**Bacteroides thetaiotaomicron DUF4251 domain-containing protein (BT_0157) [Q8ABF3]**

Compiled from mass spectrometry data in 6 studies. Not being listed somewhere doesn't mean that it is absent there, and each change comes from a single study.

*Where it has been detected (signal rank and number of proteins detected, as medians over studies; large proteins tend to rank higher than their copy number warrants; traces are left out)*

- cultured cells (Bacteroides thetaiotaomicron with Agathobacter rectalis): rank 41 of 2000 (1 study)
- cultured cells: rank 140 of 1900 (4 studies, 57 to 290)

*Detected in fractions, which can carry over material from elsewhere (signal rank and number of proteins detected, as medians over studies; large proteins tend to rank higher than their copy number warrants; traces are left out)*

- cultured cells, outer membrane vesicles: rank 43 of 760 (1 study)
- cultured cells, membranes: rank 620 of 3200 (1 study)

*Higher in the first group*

- glucose-6-phosphate dehydrogenase (BT1221) deletion vs wild type [outer membrane vesicles from cultures of Bacteroides thetaiotaomicron VPI-5482]: 3.2-fold (n=5)
- BT1221 (G6PDH) deletion vs wild type [whole cells of Bacteroides thetaiotaomicron VPI-5482]: 6.5-fold (n=6)
- rokA (glucokinase) deletion vs wild type [whole cells of Bacteroides thetaiotaomicron VPI-5482]: 6.2-fold (n=5)
- rokA deletion in ppGpp0 background vs ppGpp0 alone [whole cells of Bacteroides thetaiotaomicron VPI-5482]: 2.4-fold (n=6)